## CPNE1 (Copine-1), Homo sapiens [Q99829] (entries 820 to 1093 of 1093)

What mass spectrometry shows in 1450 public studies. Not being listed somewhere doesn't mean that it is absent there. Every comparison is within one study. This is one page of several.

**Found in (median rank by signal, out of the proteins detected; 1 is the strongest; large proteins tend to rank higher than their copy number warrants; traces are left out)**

* middle temporal gyrus [no. 1900 of 3200 (1 study)]
* HepaRG cells [no. 1700 of 2400 (1 study)]
* premotor cortex [no. 2100 of 3700 (1 study)]
* amniotic fluid cells [no. 1800 of 2700 (1 study)]
* QH cells [no. 2000 of 3500 (1 study)]
* CuFi-5 cells [no. 2100 of 3700 (1 study)]
* medulla oblongata [no. 1900 of 2900 (1 study)]
* RMG-1 cells [no. 1800 of 2500 (1 study)]
* alveolar type 2 epithelial cells [no. 1800 of 2600 (1 study)]
* kidney cortex [no. 2000 of 3100 (3 studies, 610 to 2400)]
* hepatocyte spheroids [no. 2100 of 3200 (3 studies, 1700 to 2100)]
* soleus muscle [no. 2500 of 4700 (2 studies, 2100 to 2900)]
* HSC-6 cells [no. 2100 of 3200 (1 study)]
* proximal tubular epithelial cells [no. 3000 of 6400 (1 study)]
* parietal cortex [no. 2300 of 3700 (1 study)]
* retinal pigment epithelium [no. 3300 of 7100 (1 study)]
* temporal cortex [no. 2700 of 4800 (2 studies, 2400 to 3000)]
* SK-HEP-1 cells [no. 2500 of 3600 (1 study)]
* renal proximal tubular epithelial cells [no. 3700 of 7500 (1 study)]
* MIA PaCa-2 cells [no. 3100 of 5300 (2 studies, 990 to 5200)]
* renal proximal tubular epithelial cells (Homo sapiens with BK polyomavirus) [no. 3800 of 7500 (1 study)]
* SK-N-SH cells (Homo sapiens with Severe acute respiratory syndrome coronavirus 2) [no. 3000 of 4600 (1 study)]
* N/TERT-1 keratinocytes [no. 4300 of 6900 (1 study)]

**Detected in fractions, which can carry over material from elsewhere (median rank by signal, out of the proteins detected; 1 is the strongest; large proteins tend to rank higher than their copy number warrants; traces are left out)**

* MT-2 cells, extracellular vesicles (Homo sapiens with human T-lymphotropic virus 1) [no. 70 of 570 (1 study)]
* IMR-90 cells, insoluble fraction [no. 270 of 7300 (1 study)]
* SiHa cells, cytoplasm [no. 150 of 2200 (1 study)]
* MDA-MB-231 cells, cytosol [no. 230 of 4200 (1 study)]
* rhabdomyosarcoma cells, membranes [no. 290 of 4500 (1 study)]
* HepG2 cells, mitochondria [no. 180 of 1700 (1 study)]
* T128 cells, cell surface [no. 240 of 2800 (1 study)]
* virions (Zaire ebolavirus with Homo sapiens) [no. 290 of 3300 (1 study)]
* MDA-MB-231 cells, sheddome supernatant [no. 230 of 2100 (1 study)]
* fibroblasts, cytosol [no. 410 of 6100 (1 study)]
* neutrophils, cytosol [no. 220 of 1500 (1 study)]
* BEAS-2B cells, cytoplasm [no. 360 of 3800 (1 study)]
* SK-N-AS cells, plasma membrane [no. 380 of 4400 (1 study)]
* fibroblasts, cytosol (Homo sapiens with Murine respirovirus) [no. 450 of 5900 (1 study)]
* 16HBE14o- cells, extracellular vesicles [no. 210 of 1200 (1 study)]
* primary NK cells, extracellular vesicles [no. 260 of 1700 (1 study)]
* iPSC-derived astrocytes, extracellular vesicles (Homo sapiens with JC polyomavirus) [no. 380 of 3600 (1 study)]
* pancreatic cancer cell lines, cell surface [no. 380 of 3600 (1 study)]
* SK-N-BE(2)-C cells, plasma membrane [no. 480 of 4900 (1 study)]
* 16HBE14o- cells, microvesicles [no. 420 of 3800 (1 study)]
* COLO 205 cells, extracellular vesicles [no. 330 of 2100 (1 study)]
* iPSC-derived astrocytes, extracellular vesicles [no. 440 of 3600 (1 study)]
* SW480 cells, extracellular vesicles [no. 330 of 2000 (1 study)]
* vascular smooth muscle cells, extracellular vesicles [no. 470 of 3900 (1 study)]
* MIHA cells, extracellular vesicles [no. 330 of 1800 (1 study)]
* Huh7 cells, cytoplasm [no. 590 of 5700 (1 study)]
* BxPC-3 cells, extracellular vesicles (Homo sapiens with Rattus norvegicus) [no. 240 of 960 (1 study)]
* engineered vascular tissue, soluble extract [no. 740 of 8100 (1 study)]
* MDA-MB-231 cells, nucleus [no. 580 of 4600 (1 study)]
* PC-3 cells, extracellular vesicles [no. 270 of 1000 (3 studies, 180 to 1000)]
* engineered vascular tissue, ECM-enriched extract (guanidine) [no. 760 of 7800 (1 study)]
* HT-29 cells, extracellular vesicles [no. 430 of 2300 (1 study)]
* HEK293T cells, extracellular vesicles [no. 520 of 3400 (2 studies, 430 to 610)]
* Caco-2 cells, extracellular vesicles [no. 370 of 1700 (1 study)]
* 16HBE14o- cells, microvesicles (Homo sapiens with Mycobacteroides abscessus) [no. 610 of 4500 (1 study)]
* keratinocytes, integrin adhesion complexes [no. 350 of 1500 (1 study)]
* MDA-MB-231 cells, extracellular vesicles [no. 410 of 2000 (4 studies, 340 to 550)]
* iPSC-derived cardiac fibroblast matrix, decellularized extracellular matrix [no. 700 of 5700 (1 study)]
* HBEC34-KT cells, culture medium [no. 670 of 5000 (1 study)]
* ascites, extracellular vesicles [no. 520 of 2900 (1 study)]
* virions (Human betaherpesvirus 5 with Homo sapiens) [no. 500 of 2800 (1 study)]
* HEK293 cells, soluble fraction [no. 630 of 4300 (1 study)]
* NB-EBC1 cells, plasma membrane [no. 680 of 5000 (1 study)]
* C91/PL cells, virions (Homo sapiens with Human T-lymphotropic virus 1) [no. 450 of 2100 (1 study)]
* MHCC97L cells, extracellular vesicles [no. 380 of 1500 (1 study)]
* MHCCLM3 cells, extracellular vesicles [no. 390 of 1500 (1 study)]
* A549 cells, late endosomes (Homo sapiens with Influenza A virus) [no. 880 of 7200 (1 study)]
* HEK293F cells, cytoplasm [no. 820 of 5700 (1 study)]
* BLaER1 cells, chromatin [no. 750 of 4800 (1 study)]
* pancreatic cancer cell lines, nucleus [no. 600 of 2800 (1 study)]
* Caco-2 cells, culture medium [no. 520 of 2000 (1 study)]
* skin, amyloid fibril extract [no. 500 of 1900 (1 study)]
* HIPEC cells, extracellular vesicles (Homo sapiens with Human betaherpesvirus 5) [no. 560 of 2300 (1 study)]
* KG-1a cells, SMA-resistant membranes [no. 620 of 2700 (1 study)]
* MOLM-14 cells, extracellular vesicles [no. 640 of 2800 (1 study)]
* HEK293 cells, cytosol [no. 720 of 3500 (1 study)]
* LAPC-4 cells, extracellular vesicles [no. 920 of 5600 (1 study)]
* HIPEC cells, extracellular vesicles [no. 590 of 2200 (1 study)]
* PANC-1 cells, extracellular vesicles [no. 650 of 2500 (1 study)]
* AC16 cells, extracellular vesicles [no. 580 of 2000 (1 study)]
* NBL-S cells, plasma membrane [no. 910 of 4800 (1 study)]
* appendix, lysosome-enriched fraction [no. 610 of 2100 (1 study)]
* MDS-L cells, nucleus [no. 650 of 2400 (1 study)]
* foreskin fibroblasts, cytoplasm [no. 1000 of 5900 (1 study)]
* glioblastoma cells, mitochondria-associated membranes [no. 1200 of 7500 (1 study)]
* HCT116 cells, cytoplasm [no. 770 of 3200 (1 study)]
* amniotic fluid, extracellular vesicles [no. 880 of 4100 (2 studies, 480 to 1300)]
* A549 cells, early endosomes (Homo sapiens with Influenza A virus) [no. 1200 of 7400 (1 study)]
* brain white matter, myelin [no. 980 of 4600 (1 study)]
* Jurkat cells, extracellular vesicles [no. 910 of 3600 (1 study)]
* SW480 cells, culture medium [no. 1100 of 5100 (1 study)]
* MRC-5 cells, membranes [no. 800 of 2800 (1 study)]
* LNCaP cells, extracellular vesicles [no. 980 of 3800 (1 study)]
* MDA-MB-231 cells, membranes [no. 1000 of 4300 (1 study)]
* myoblasts, membranes [no. 870 of 3000 (1 study)]
* IMR-5 cells, plasma membrane [no. 1100 of 4500 (1 study)]
* IMR-90 cells, soluble fraction [no. 1300 of 7100 (1 study)]
* iPSC-derived cortical neurons, insoluble fraction [no. 920 of 3200 (1 study)]
* Kelly cells, plasma membrane [no. 960 of 3400 (1 study)]
* angular gyrus, sarkosyl-insoluble fraction [no. 1500 of 7500 (1 study)]
* kidney organoids, cellular fraction [no. 1200 of 4100 (1 study)]
* neuroblastoma xenograft, plasma membrane [no. 1300 of 4500 (1 study)]
* LS1034 cells, culture medium [no. 1500 of 5700 (1 study)]
* cerebral cortex, microvessels [no. 1600 of 6100 (1 study)]
* K562 cells, NP-40-soluble fraction [no. 1600 of 5400 (1 study)]

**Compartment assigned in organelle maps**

* cytosol [U2OS cells, NCI-H2009 cells, Flp-In 293 cells, HEK293 cells, SGBS preadipocytes, THP-1 cells, iNeurons, HaCaT cells, iPSC-CMs, CFBE41o- cells, A549 cells]
* cytoplasm [MRC-5 cells, fibroblasts]

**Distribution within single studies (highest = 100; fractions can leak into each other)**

* thyroid cancer cells 100, autonomic ganglia cancer cell lines 76, haematopoietic and lymphoid cancer cell lines 76, kidney cancer cell lines 74, down to central nervous system cancer cell lines 34
* BT-20 cells 100, MDA-MB-157 cells 81, HCC1419 cells 77, SUM149PT cells 69, down to MCF7 cells 32
* HCC2157 cells 100, MDA-MB-231 cells 86, SUM185PE cells 72, HCC1937 cells 66, down to MDA-MB-468 cells 44
* HT-29 cells 100, induced pluripotent stem cells 42, RKO cells 35
* Caki-2 cells 100, ECRF24 cells 78, Caki-1 cells 67, A-498 cells 36
* REH cells cell surface 100, TOM-1 cells cell surface 63, BEL-1 cells cell surface 53, BV-173 cells cell surface 49, down to SEM cells cell surface 15
* BT-20 cells 100, HCC1937 cells 22, MDA-MB-415 cells 6, MCF7 cells 5, down to T47D cells 1
* ME-1 cells 100, HEL92.1.7 cells 85, NB4 cells 65, KG-1 cells 48, down to SD-1 cells 11
* RPMI-7951 cells 100, G-361 cells 77, SH-4 cells 75, SK-MEL-3 cells 70, down to SK-MEL-1 cells 47
* COR-L24 cells 100, SU.86.86 cells 58, KYSE-270 cells 30, TT cells 27
* HFE cells 100, MKN cells 60, NUGC cells 44
* SK-N-AS cells 100, Jurkat cells 48, CAL-33 cells 45, HEK293T cells 32
* stromal vascular fraction 100, adipocytes 61, white adipose tissue 47
* RPE1 cells 100, HCT116 cells 79, U2OS cells 61, HEK293T cells 57
* HLF cells 100, Huh7 cells 74, SNU-387 cells 72, HepG2 cells 70, down to PH5CH hepatocytes 19
* NCI-H2030 cells 100, A431 cells 83, SK-MEL-147 cells 64, NCI-H1975 cells 63, down to BLM cells 1
* SW1990 cells 100, PANC-1 cells 49, HPAC cells 46, Panc 10.05 cells 34, down to AsPC-1 cells 23
* HLF cells 100, Huh7 cells 74, SNU-387 cells 72, HepG2 cells 71, down to PH5CH-LTm cells 16
* NCI-H23 cells culture medium 100, NCI-H1975 cells culture medium 36, NCI-H1437 cells culture medium 23
* OVSAHO cells 100, KURAMOCHI cells 43, SK-OV-3 cells 29, JHOC-5 cells 24, down to A2780 cells 3
* fractions of neural stem cells: cytosol 100, whole 92, nucleus 30
* MOLM-16 cells 100, K562 cells 40, NOMO-1 cells 25
* MDA-MB-231 cells 100, BT-549 cells 49, MCF10A cells 33
* fractions of MDA-MB-231 cells: large extracellular vesicles 100, small extracellular vesicles 68, motile vesicles 68, blebbisomes 49

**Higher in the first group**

* SARS-CoV-2 infection (24 h) vs mock — human Calu-3 cells — 1.6× (n=3)
* day 25 vs day 0 of differentiation — human cerebral organoids derived from stem cells — 1.4× (n=4)
* day 43 vs day 0 of differentiation — human cerebral organoids derived from stem cells — 1.4× (n=4)
* day 70 vs day 0 of differentiation — human cerebral organoids derived from stem cells — 1.7× (n=4)
* day 120 vs day 0 of differentiation — human cerebral organoids derived from stem cells — 1.7× (n=4)
* primary colorectal cancer tumour vs normal colon tissue — formalin-fixed paraffin-embedded tissue from colorectal cancer patients — 1.5× (n=16)
* primary colorectal carcinoma vs normal adjacent mucosa — colon tissue of patients with metastatic colorectal cancer — 2.2× (n=4)
* eosinophilic esophagitis vs healthy control — esophageal epithelial biopsies from adults — 2× (n=10)
* invasive carcinoma vs FOXJ1-negative epithelium — laser-microdissected epithelial cells from human fallopian tube lesions and high-grade serous carcinoma — 1.5× (n=6)
* 5 µM FRB44 vs untreated — patient-derived GNS166 glioma stem cells cultured as adherent neural stem cell cultures — 1.6× (n=4)
* 5 µM FRB56 vs untreated — patient-derived GNS166 glioma stem cells cultured as adherent neural stem cell cultures — 1.6× (n=4)
* heat shock vs control — crude chromatin fraction of human HEK293 cells — 4.3× (n=3)
* heat shock followed by recovery vs control — crude chromatin fraction of human HEK293 cells — 3.1× (n=3)
* Tim8b knockout vs wild type, both untreated — human HEK293 cells — 1.6× (n=3)
* MVO26630 (AEP inhibitor, 24 h) vs untreated — human HEK293 cells — 2× (n=3)
* day 12 of hepatogenic differentiation vs day 0 undifferentiated — human induced pluripotent stem cells undergoing hepatogenic differentiation — 2.1× (n=4)
* day 12 of HC3X differentiation vs day 0 undifferentiated — human induced pluripotent stem cells undergoing hepatogenic differentiation — 1.7× (n=4)
* day 20 of HC3X differentiation vs day 0 undifferentiated — human induced pluripotent stem cells undergoing hepatogenic differentiation — 1.7× (n=4)
* miR-940 overexpression vs control pre-miR transfection — human HT-1080 fibrosarcoma cells — 1.5× (n=4)
* PRDX6 siRNA vs non-targeting siRNA, in senescent cells — ionizing radiation-induced senescent human hTERT RPE-1 cells — 1.6× (n=8)
* day 7 of neuronal induction vs undifferentiated iPSCs — human iPSC-derived cells carrying doxycycline-inducible NGN2, cultured feeder-free — 2.1× (n=3)
* day 14 of neuronal induction vs undifferentiated iPSCs — human iPSC-derived cells carrying doxycycline-inducible NGN2, cultured feeder-free — 2.1× (n=3)
* day 60 vs day 5 of maturation, wild type — human iPSC-derived cardiomyocytes — 2.5× (n=3)
* day 60 vs day 5 of maturation, cTnC D65A mutant — human iPSC-derived cardiomyocytes — 1.7× (n=3)
* day 17 of differentiation vs day 0 — human induced pluripotent stem cells differentiated into keratinocytes in culture — 1.5× (n=5)
* day 7 of neuronal differentiation vs undifferentiated iPSCs — human KOLF2.1J iPSCs differentiated into neurons in culture — 1.9× (n=5)
* day 10 of neuronal differentiation vs undifferentiated iPSCs — human KOLF2.1J iPSCs differentiated into neurons in culture — 2.4× (n=5)
* day 14 of neuronal differentiation vs undifferentiated iPSCs — human KOLF2.1J iPSCs differentiated into neurons in culture — 2.4× (n=5)
* day 21 of neuronal differentiation vs undifferentiated iPSCs — human KOLF2.1J iPSCs differentiated into neurons in culture — 2.2× (n=5)
* day 28 of neuronal differentiation vs undifferentiated iPSCs — human KOLF2.1J iPSCs differentiated into neurons in culture — 2× (n=5)
* ATP6V1E1 knockdown vs non-targeting control — lysosomes isolated by Lyso-IP from human K562 CRISPRi cells (total lysosomal extract) — 1.5× (n=3)
* imatinib-resistant ImR vs parental K562, both drug-free — human K562 chronic myeloid leukemia cells and their imatinib-resistant derivative ImR — 1.4× (n=4)
* day 34 vs day 22 of differentiation — kidney organoids differentiated from human induced pluripotent stem cells — 1.5× (n=3)
* severe alcohol-related hepatitis vs healthy liver — RIPA-soluble protein fraction of human liver tissue — 1.6× (n=11)
* day 15 of differentiation vs day 0, wild type — human LUHMES cells differentiated towards neurons in culture — 1.8× (n=3)
* CL1-5 cell line vs CL1-0 cell line — membrane proteins from human lung adenocarcinoma cell lines — 5.3× (n=3)
* palbociclib (7 days) vs DMSO — serum-free culture medium of human MDA-MB-231 breast cancer cells — 1.7× (n=3)
* MDA-MB-231 triple-negative breast cancer cells vs non-tumorigenic MCF-10A cells — human MDA-MB-231 breast cancer cells vs human MCF-10A breast epithelial cells — 3× (n=9)
* TA shRNA knockdown vs wild type (10 days) — human MKL-1 Merkel cell carcinoma cells — 1.5× (n=3)
* day 21 neural stem cells vs day 0 iPSCs — 3D neural stem cell spheroids derived from human SBAD2 iPSCs by neural induction vs human SBAD2 induced pluripotent stem cells — 2.3× (n=5)
* acinar cell carcinoma vs normal — formalin-fixed paraffin-embedded pancreas tissue from people — 1.9× (n=9)
* pancreatoblastoma vs normal — formalin-fixed paraffin-embedded pancreas tissue from people — 2.2× (n=9)
* pancreatic ductal adenocarcinoma vs normal — formalin-fixed paraffin-embedded pancreas tissue from people — 2.5× (n=9)
* signet ring carcinoma cells vs non-cancerous epithelial cells — laser-microdissected cells from formalin-fixed prostate tissue of a patient with signet ring cell carcinoma — 1.7× (n=3)
* day 8 vs day 0 of neuronal induction, 2D culture — human ReNcell neural stem cells differentiated into neurons — 1.4× (n=2)
* day 18 vs day 0 of neuronal induction, 2D culture — human ReNcell neural stem cells differentiated into neurons — 1.5× (n=2)
* day 18 vs day 0 of neuronal induction, 3D culture — human ReNcell neural stem cells differentiated into neurons — 1.4× (n=2)
* vemurafenib-resistant vs vemurafenib-sensitive parental cells — human RKO colon carcinoma cells — 1.5× (n=7)
* retinoic acid (7 days) vs vehicle — human SH-SY5Y neuroblastoma cells — 2× (n=3)
* retinoic acid then retinoic acid plus TPA in 3% FBS for 6 days vs undifferentiated — human SH-SY5Y neuroblastoma cells — 1.6× (n=3)
* 2 days after wounding vs 1 day after wounding — full-thickness skin biopsies from leg wounds of healthy older adults — 1.5× (n=14)
* 7 days after wounding vs 1 day after wounding — full-thickness skin biopsies from leg wounds of healthy older adults — 1.3× (n=14)
* periprosthetic joint infection vs non-infectious arthroplasty failure — sonicate fluid from arthroplasty components removed at revision surgery from people — 1.6× (n=24)
* MZ1-resistant vs parental — human SUM159 breast cancer cells — 1.7× (n=4)
* early-onset Alzheimer's disease vs age-matched cognitively unimpaired younger controls — post-mortem middle temporal lobe grey matter from human donors — 1.8× (n=11)
* MVA infection (12 h) vs mock-infected (12 h) — PMA-differentiated human THP-1 macrophages — 1.5× (n=2)
* MVA infection with cytosine arabinoside (12 h) vs mock-infected (12 h) — PMA-differentiated human THP-1 macrophages — 1.5× (n=2)
* TA shRNA knockdown vs no knockdown, both with doxycycline for 9 days — human WaGa Merkel cell carcinoma cells — 1.6× (n=3)
* TA shRNA knockdown vs wild type (10 days) — human WaGa Merkel cell carcinoma cells — 1.8× (n=3)

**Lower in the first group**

* 22Rv1 prostate cancer cells vs benign RWPE-1 cells, both in MEM — human 22Rv1 prostate cancer cells vs human RWPE-1 benign prostate epithelial cells — 3.9× (n=3)
* dBET6-resistant vs parental — human A1847 ovarian cancer cells — 1.7× (n=4)
* EBV infection (2 days) vs uninfected — primary B cells isolated from human peripheral blood and cultured — 1.3× (n=3)
* EBV infection (4 days) vs uninfected — primary B cells isolated from human peripheral blood and cultured — 1.5× (n=3)
* EBV infection (7 days) vs uninfected — primary B cells isolated from human peripheral blood and cultured — 1.5× (n=3)
* EBV infection (14 days) vs uninfected — primary B cells isolated from human peripheral blood and cultured — 1.5× (n=3)
* EBV infection (28 days) vs uninfected — primary B cells isolated from human peripheral blood and cultured — 1.5× (n=3)
* 60 days of differentiation vs undifferentiated stem cells — human neocortex-derived neuroepithelial stem cell cultures — 1.7× (n=3)
* 90 days of differentiation vs undifferentiated stem cells — human neocortex-derived neuroepithelial stem cell cultures — 1.6× (n=3)
* rosiglitazone vs solvent control — adipocytes differentiated in culture from stromal vascular fraction cells of human subcutaneous adipose tissue — 1.7× (n=7)
* BRG1 knockout after 8 months vs early time point — human HCT116 colorectal cancer cells — 1.4× (n=2)
* chronic heat stress 39 °C for 1 day vs 37 °C, wild type — human HEK293T cells — 1.6× (n=3)
* HCMV infection (72 h) vs mock, in wild-type cells — human HFF-1 foreskin fibroblasts — 1.7× (n=4)
* HCMV infection (72 h) vs mock, in ZAP knockout cells — human HFF-1 foreskin fibroblasts — 1.7× (n=4)
* narciclasine (24 h) vs DMSO — human HMC3 microglial cells — 1.6× (n=3)
* iPSC 201B7 vs parental dermal fibroblasts — human induced pluripotent stem cells 201B7 vs human dermal fibroblasts HDF1388 in culture — 2.1× (n=3)
* day 7 of differentiation vs day 0 iPSCs — human Ff-I01 iPSCs differentiated into hepatocyte-like cells in 2D culture — 1.5× (n=3)
* day 9 of differentiation vs day 0 iPSCs — human Ff-I01 iPSCs differentiated into hepatocyte-like cells in 2D culture — 1.4× (n=3)
* day 11 of differentiation vs day 0 iPSCs — human Ff-I01 iPSCs differentiated into hepatocyte-like cells in 2D culture — 1.5× (n=3)
* day 13 of differentiation vs day 0 iPSCs — human Ff-I01 iPSCs differentiated into hepatocyte-like cells in 2D culture — 1.5× (n=3)
* day 17 of differentiation vs day 0 iPSCs — human Ff-I01 iPSCs differentiated into hepatocyte-like cells in 2D culture — 2.4× (n=2)
* basal-out suspension culture vs Matrigel culture, both in differentiation medium for 6 days — human jejunal enteroids derived from adult stem cells — 1.6× (n=4)
* chronic BRAF-inhibitor resistant vs parental, both DMSO-treated — human K029A melanoma cells — 3× (n=3)
* LNCaP prostate cancer cells vs benign RWPE-1 cells, both in MEM — human LNCaP prostate cancer cells vs human RWPE-1 benign prostate epithelial cells — 3× (n=3)
* CAF-induced MDSC vs immature dendritic cells — monocyte-derived myeloid cells from healthy human blood donors — 1.8× (n=3)
* 5 uM brequinar (24 h) vs DMSO — human PaTu-8902 pancreatic cancer cells — 1.5× (n=3)
* 500 nM decitabine vs untreated — human SKOV3-IP1 ovarian cancer cells — 2.1× (n=3)
* oxaliplatin vs untreated, both with OGT knockdown — human SW620 colorectal cancer cells — 1.8× (n=3)
* chronic vs acute stimulation at day 6 — in vitro stimulated primary human T cells — 1.5× (n=3)
* PMA-differentiated M0 macrophages vs undifferentiated THP-1 monocytes — PMA-differentiated human THP-1 macrophages vs human THP-1 cells — 1.8× (n=3)
* squamous cell carcinoma vs basal cell carcinoma — tumour interstitial fluid from human skin tumour biopsies — 2.9× (n=7)
* TNF plus Smac mimetic plus IDN-6556 (7 h) vs untreated — culture supernatant of human U937 cells — 2.7× (n=4)
* IDN-6556 added to TNF plus Smac mimetic (7 h) — culture supernatant of human U937 cells — 4.5× (n=4)
* TBXT-inhibiting DARPin D4 vs control DARPin E3_5, both with non-targeting sgRNA — human UM-Chor1 chordoma cells expressing Cas9 — 1.7× (n=3)

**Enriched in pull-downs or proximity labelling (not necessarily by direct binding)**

* extracellular vesicles vs conditioned medium — extracellular vesicles from primary human adipose-derived stem/stromal cells cultured in serum-free medium vs conditioned medium of primary human adipose-derived stem/stromal cells cultured in serum-free medium — quantified only in ASC vesicles (n=3)
* anti-FLAG (FLAG-TCF7L1) pull-down vs IgG control — chromatin immunoprecipitates from doxycycline-induced human H9-TCF7L1 embryonic stem cells — quantified only in FLAG-TCF7L1 (n=3)
* TwinStrep-AMPK alpha1 pull-down vs vector control pull-down — Strep affinity pull-downs from human HEK293T cells — 4.2× (n=3)
* wild-type ZFP36L1-APEX2 pull-down vs GFP-APEX2 control — streptavidin pull-downs of APEX2-labelled proteins from human HEK293T cells expressing APEX2 fusion constructs — 2.1× (n=3)
* FLAG-USP19 pull-down vs FLAG-MXRA8 pull-down — anti-FLAG pull-downs from human HEK293T cells — 3.2× (n=4)
* AIFM1-HA pull-down vs mock — anti-HA pull-downs from human HEK293T AIFM1 knockout cells — quantified only in AIFM1-HA (n=4)
* PRICKLE2 miniTurboID vs miniTurboID alone — streptavidin pull-downs of biotinylated proteins from human HEK293 T-REx cells expressing miniTurboID-V5 — 3× (n=5)
* PRICKLE3 miniTurboID vs miniTurboID alone — streptavidin pull-downs of biotinylated proteins from human HEK293 T-REx cells expressing miniTurboID-V5 — 3.2× (n=5)
* MFN2 pull-down vs IgG control pull-down, in wild-type cells — anti-MFN2 immunoprecipitations from human MShef11 embryonic stem cells vs anti-IgG control immunoprecipitations from human MShef11 embryonic stem cells — 2.7× (n=3)
* biotin-labelled surface pull-down vs no-biotin control — surface-biotinylated proteins from human U-87 MG glioblastoma cells — quantified only in U87 biotin (n=3)
* AR pull-down vs normal rabbit serum control pull-down, both with DHT for 2 h — RIME chromatin pull-downs from human VCaP cells — 11× (n=3)

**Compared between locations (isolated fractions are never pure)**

* late vs early endosomes, infected without amphotericin B — Homo sapiens A549 cells — 1.6× higher (n=3)
* primary adipocytes vs stromal vascular fraction — Homo sapiens — 1.6× lower (n=7)
* immune-enriched vs tumor-enriched cellular neighborhood — archival FFPE triple-negative breast cancer tissue, laser-microdissected cellular neighborhoods — 12× higher (n=4)
* P1 subpopulation vs unfractionated bulk sEVs — Homo sapiens cardiac progenitor cells extracellular vesicles — 3.4× higher (n=4)
* nucleus vs cytosol, resting cells — Homo sapiens CD4+ T cells — 4.7× lower (n=3)
* membrane/organelle fraction vs cytosol, resting cells — Homo sapiens CD4+ T cells — 3.6× lower (n=3)
* exomeres vs extracellular vesicle pellet, 2D culture — conditioned medium of human DiFi colorectal cancer cells — 2.8× lower (n=3)
* supermeres vs extracellular vesicle pellet, 2D culture — conditioned medium of human DiFi colorectal cancer cells — 5.6× lower (n=3)
* non-vesicular fraction vs small EVs — conditioned medium of human DiFi colorectal cancer cells grown in a 3D hollow-fiber bioreactor — quantified only in Small EVs (n=4)
* FOXJ1-positive vs FOXJ1-negative epithelium — laser-microdissected epithelial cells from human fallopian tube lesions and high-grade serous carcinoma — 1.9× lower (n=25)
* fibroblastic foci vs IPF alveoli — laser-capture microdissected formalin-fixed lung tissue from humans — 3.5× higher (n=12)
* nuclear vs cytoplasmic fraction, mock-infected — Homo sapiens foreskin fibroblasts — 10× lower (n=3)
* nuclear fraction vs cytoplasmic fraction — Homo sapiens HEK293F cells — 4.1× lower (n=4)
* microsomes vs cell lysate — human HEK293T cells expressing cleavable epitope-tagged SEC61b — 1.3× lower (n=3)
* hepatic stellate cells vs hepatocytes — Homo sapiens — 2.4× higher (n=3)
* HepG2 cells vs PH5CH hepatocytes — Homo sapiens — 3.6× higher (n=3)
* HT-29 cells vs iPSCs — Homo sapiens — 2.4× higher (n=3)
* Huh-7 Lunet hepatoma cells vs HEK293 cells — Homo sapiens — 4.2× higher (n=4)
* 100,000 g pellet vs 10,000 g pellet — extracellular vesicles from conditioned medium of human Jurkat cells — 1.7× higher (n=3)
* KURAMOCHI vs OVSAHO cells — Homo sapiens — 2.3× lower (n=6)
* KURAMOCHI vs NIHOVCAR3 cells — Homo sapiens — 1.8× higher (n=6)
* KURAMOCHI vs CAOV3 cells — Homo sapiens — 5.7× higher (n=6)
* monocytes vs CD8+ T cells — Homo sapiens — 1.8× lower (n=4)
* nucleus vs whole cell input — human neural stem cells — 3× lower (n=4)
* nucleus vs cytosol — human neural stem cells — 3.3× lower (n=4)
* hSYN1::dTomato+ neurons vs SOX2::EGFP+ progenitors at day 60 — Homo sapiens — 1.3× lower (n=3)
* PC3 vs 22RV1 cells, both vehicle controls in full medium — Homo sapiens — 7.3× higher (n=2)
* large extracellular vesicles vs cell lysate — human SW480 colorectal cancer cells — 1.7× higher (n=3)
* small membrane-bound remnants vs cell lysate — human SW480 colorectal cancer cells — 1.9× higher (n=3)
* small membrane-bound remnants vs cell lysate — human SW620 colorectal cancer cells — 1.7× higher (n=3)
* extracellular vesicles vs whole cell lysate — Homo sapiens trophectoderm stem cells — 1.9× higher (n=6)
* whole adipose tissue vs stromal vascular fraction — Homo sapiens — 1.9× lower (n=7)

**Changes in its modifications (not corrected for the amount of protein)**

* S55 phosphorylation (Q99829): HBSS starvation (1 h) vs fed DMEM — human A549 cells — 2.2× higher (n=6)
* S55 phosphorylation (Q99829): DYRK1B-SFB overexpression (doxycycline, 36 h) vs DYRK1B control line — human RPE1 epithelial cells — 3× higher (n=2)
* S55 phosphorylation (Q99829): DYRK1A(WT)-SFB overexpression vs parental — human RPE-1 retinal pigment epithelial cells — 2.8× higher (n=4)
* S55 phosphorylation (Q99829): kinase-dead DYRK1A(K188R)-SFB vs wild-type DYRK1A-SFB overexpression — human RPE-1 retinal pigment epithelial cells — 3.5× lower (n=4)